TRIM58 (E3 ubiquitin-protein ligase TRIM58), Homo sapiens

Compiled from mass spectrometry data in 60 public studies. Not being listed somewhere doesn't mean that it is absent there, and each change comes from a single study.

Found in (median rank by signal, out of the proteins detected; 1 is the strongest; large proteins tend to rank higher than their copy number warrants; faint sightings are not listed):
* reticulocytes [rank 150 of 1200 (1 study)]
* bone marrow reticulocytes [rank 230 of 1700 (1 study)]
* blood [rank 470 of 3400 (1 study)]
* blood platelets [rank 650 of 2600 (4 studies, 560 to 1100)]
* platelets [rank 780 of 3100 (7 studies, 500 to 1300)]
* vertebra bone marrow [rank 1500 of 5400 (1 study)]
* peripheral blood mononuclear cells [rank 1800 of 6300 (3 studies, 1800 to 3200)]
* pelvis [rank 1800 of 5400 (1 study)]
* pelvis bone marrow [rank 1900 of 5500 (1 study)]
* H226 cells [rank 1600 of 3100 (1 study)]
* D283 Med cells [rank 2800 of 9600 (1 study)]
* SNU-423 cells [rank 2400 of 6600 (1 study)]
* SK-MEL-147 cells [rank 2700 of 8000 (1 study)]
* skull [rank 2400 of 5100 (1 study)]
* OVCAR-8 cells [rank 2700 of 6300 (2 studies, 1900 to 3600)]
* vertebra [rank 2600 of 5700 (1 study)]
* skull bone marrow [rank 2400 of 4300 (1 study)]
* LX-2 cells [rank 3300 of 7300 (2 studies, 2100 to 4500)]
* SUM159PT cells [rank 3500 of 6400 (1 study)]
* bone marrow plasma cells [rank 3300 of 5900 (1 study)]
* HEL cells [rank 3200 of 5500 (1 study)]
* PEO1 cells [rank 3600 of 6300 (1 study)]
* H460 cells [rank 3800 of 6500 (1 study)]
* PNT1A cells [rank 3500 of 5300 (1 study)]
* K562 cells [rank 4500 of 7700 (7 studies, 2300 to 5500)]
* Hep3B2.1-7 cells [rank 4300 of 6600 (1 study)]
* U2OS cells [rank 4500 of 7200 (2 studies, 4300 to 4800)]
* PC-3 cells [rank 4600 of 7500 (5 studies, 1400 to 6000)]
* placenta barrier model [rank 4500 of 7000 (1 study)]
* CD34+ hematopoietic stem/progenitor cells [rank 4600 of 7000 (1 study)]
* MD55A3 cells [rank 4900 of 7700 (1 study)]
* MEG-01 cells [rank 5000 of 7400 (1 study)]
* HAP1 cells [rank 5600 of 9000 (2 studies, 5600 to 5700)]
* mobilized peripheral blood CD34+ cells [rank 5500 of 8300 (1 study)]
* ARPE-19 cells [rank 5600 of 8300 (1 study)]

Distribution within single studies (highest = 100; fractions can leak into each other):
* SEM cells 100, RCH-ACV cells 46, MOLT-13 cells 41, HPB-ALL cells 41, down to Kasumi-10 cells 10
* SK-MEL-147 cells 100, K562 cells 16
* reticulocytes 100, bone marrow reticulocytes 78

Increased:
* FACS-sorted erythroid cells from in vitro differentiation of human CD34+ hematopoietic stem and progenitor cells; polychromatophilic stage vs late basophilic stage: 2.3-fold (n=4)
* FACS-sorted erythroid cells from in vitro differentiation of human CD34+ hematopoietic stem and progenitor cells; orthochromatic stage vs polychromatophilic stage: 4.9-fold (n=4)
* human HMC3 microglial cells; narciclasine (24 h) vs DMSO: 3.3-fold (n=3)
* human imBMEP-A immortalized bone marrow erythroid progenitor cells; day 7 vs day 0 of differentiation: 4.7-fold (n=8)
* human PC3 prostate cancer cells vs human RWPE-1 benign prostate epithelial cells; PC3 prostate cancer cells vs benign RWPE-1 cells, both in MEM: quantified only in PC3 (n=3)
* human naive pluripotent stem cells differentiated in 2D culture toward trophectoderm; 2% DMSO vs N2B27 medium without DMSO: 2.4-fold
* human UM-Chor1 chordoma cells expressing Cas9; TBXT-inhibiting DARPin D4 vs control DARPin E3_5, both with non-targeting sgRNA: 1.6-fold (n=3)
* human UM-Chor1 chordoma cells expressing Cas9; TBXT-inhibiting DARPin D4 vs control DARPin E3_5, both with IGFBP3 knockout: 1.6-fold (n=3)
* tissue-engineered human veins; reconditioning with whole blood vs decellularized: 2.2-fold (n=15)